Daphnia magna APZ42_018743 (Far upstream element-binding protein 1)

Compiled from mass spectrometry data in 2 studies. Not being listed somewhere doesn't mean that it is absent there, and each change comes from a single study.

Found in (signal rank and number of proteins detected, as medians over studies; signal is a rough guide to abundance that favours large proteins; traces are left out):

whole organism: #240 of 2300 (1 study)
gut: #570 of 5000 (1 study)
whole body: #560 of 4400 (1 study)